== T22D1.3 (Inosine-5'-monophosphate dehydrogenase), Caenorhabditis elegans ==

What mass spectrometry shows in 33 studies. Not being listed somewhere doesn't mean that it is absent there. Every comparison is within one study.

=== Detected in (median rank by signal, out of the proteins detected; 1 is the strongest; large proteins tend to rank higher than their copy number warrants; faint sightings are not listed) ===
- young adult; no. 300 of 4900 (3 studies, 290 to 520)
- whole animal; no. 480 of 4300 (5 studies, 290 to 630)
- gravid adult; no. 430 of 3400 (1 study)
- whole organism; no. 520 of 3800 (7 studies, 460 to 880)
- dauer larva; no. 500 of 3100 (1 study)
- whole body; no. 680 of 5100 (8 studies, middle half 640 to 740)
- larva; no. 740 of 3300 (1 study)
- L4 larva; no. 800 of 3800 (2 studies, 750 to 860)
- gonad; no. 740 of 2500 (1 study)
- intestine; no. 710 of 2100 (1 study)
- embryo; no. 730 of 1900 (1 study)
- germline; no. 460 of 720 (1 study)
- adult worm; no. 800 of 2100 (1 study)
- whole worm; no. 710 of 1400 (1 study)

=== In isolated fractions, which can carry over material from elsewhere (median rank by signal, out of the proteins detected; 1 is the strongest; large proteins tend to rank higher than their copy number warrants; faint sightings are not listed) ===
- whole-animal lysate, insoluble fraction; no. 280 of 2700 (1 study)
- whole animal, insoluble fraction; no. 380 of 3900 (1 study)
- whole-animal lysate, soluble fraction; no. 420 of 4000 (1 study)
- L4 larva, mitochondria; no. 1700 of 5900 (1 study)

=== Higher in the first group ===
- single whole adult Caenorhabditis elegans worms; adult day 10 vs adult day 1: 1.7× (n=10)
- single whole adult Caenorhabditis elegans worms; adult day 10 vs adult day 5: 1.6× (n=10)

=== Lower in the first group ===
- insoluble protein aggregates from Caenorhabditis elegans; day 6 vs day 0, wild type: 1.8× (n=3)
- insoluble fraction of lysate from non-synchronized hsp-17 deletion Caenorhabditis elegans heated at 37 °C; added Sip1 vs no added chaperone: 1.9× (n=4)

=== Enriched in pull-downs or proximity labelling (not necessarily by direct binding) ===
- anti-PID-1 immunoprecipitations from nongravid adult Caenorhabditis elegans extracts; PID-1 immunoprecipitation from wild type vs from pid-1 mutant: 2.1× (n=4)

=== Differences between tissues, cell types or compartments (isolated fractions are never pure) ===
- Caenorhabditis elegans; gonad vs intestine, tissue pooled from five worms: 4.6× higher (n=4)